Positive-mode targeted lipid panel of wild-type human iPSC-derived microglia recovered from hCSF1 mouse brain

Human iPSC-derived microglial progenitors were transplanted into mice expressing human CSF1, which lets human microglia survive and replace the mouse's own. The human cells carry a CSF1R mutation that makes them resistant to the CSF1R inhibitor used to deplete endogenous mouse microglia. After six and a half months the human microglia were isolated from perfused brain by removing myelin on Percoll and depleting mouse cells with magnetic beads. These are wild-type (PILRA-intact) cells from hosts without amyloid transgenes, measured with a targeted lipid panel in positive ion mode.

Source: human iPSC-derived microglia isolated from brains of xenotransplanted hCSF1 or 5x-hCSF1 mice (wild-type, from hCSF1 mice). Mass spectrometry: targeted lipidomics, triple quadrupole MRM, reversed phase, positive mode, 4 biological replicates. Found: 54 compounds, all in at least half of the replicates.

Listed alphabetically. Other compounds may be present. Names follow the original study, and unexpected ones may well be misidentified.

| Molecule | Seen in |
| --- | --- |
| CE 16:1 | 3/4 |
| CE 18:1 | 4/4 |
| CE 18:2 | 4/4 |
| CE 20:4 | 4/4 |
| CE 22:6 | 4/4 |
| Cer 18:1;O2/16:0 | 4/4 |
| Cer 18:1;O2/18:0 | 4/4 |
| Cer 18:1;O2/24:0 | 4/4 |
| Cer 18:1;O2/24:1 | 4/4 |
| Cholesterol | 4/4 |
| Coenzyme Q10 | 2/4 |
| DG 16:0_18:1 | 4/4 |
| DG 16:0_20:4 | 4/4 |
| DG 18:0_18:1 | 4/4 |
| DG 18:0_20:4 | 4/4 |
| DG 18:0_22:6 | 4/4 |
| DG 18:1_18:1 | 4/4 |
| HexCer 18:1;O2/18:0 | 4/4 |
| HexCer 18:1;O2/22:0 | 2/4 |
| HexCer 18:1;O2/24:0 | 4/4 |
| HexCer 18:1;O2/24:1 | 4/4 |
| LPC 16:0 | 4/4 |
| LPC 18:0 | 4/4 |
| LPC 18:1 | 4/4 |
| MG 16:0 | 4/4 |
| MG 18:0 | 4/4 |
| MG 18:1 | 4/4 |
| PC 16:0/9:0;CHO | 2/4 |
| PC 34:1 | 4/4 |
| PC 36:1 | 4/4 |
| PC 36:2 | 4/4 |
| PC 36:4 | 4/4 |
| PC 38:4 | 4/4 |
| PC 38:6 | 4/4 |
| PC 40:6 | 4/4 |
| PC O-16:0/2:0 | 2/4 |
| PE 34:1 | 4/4 |
| PE 36:1 | 4/4 |
| PE 36:2 | 4/4 |
| PE 36:4 | 4/4 |
| PE 38:4 | 4/4 |
| PE 38:5 | 4/4 |
| PE 38:6 | 4/4 |
| PE 40:4 | 4/4 |
| PE 40:6 | 4/4 |
| PE 40:7 | 4/4 |
| SM 18:1;O2/16:0 | 4/4 |
| SM 18:1;O2/18:0 | 4/4 |
| SM 18:1;O2/24:0 | 4/4 |
| SM 18:1;O2/24:1 | 4/4 |
| TG 18:0_36:2 | 4/4 |
| TG 18:1_34:2 | 4/4 |
| TG 18:1_34:3 | 4/4 |
| TG 20:4_32:1 | 2/4 |

The panel covers neutral storage lipids (cholesteryl esters, diacylglycerols, triacylglycerols), sphingolipids (ceramides, hexosylceramides, sphingomyelins) and the main membrane phospholipids PC and PE, plus lysophosphatidylcholines. It also includes an oxidized phosphatidylcholine carrying a truncated aldehyde chain and the short-chain ether PC platelet-activating factor (PC O-16:0/2:0). Because the cells came out of brain tissue, some lipids may partly reflect engulfed or carried-over myelin and debris.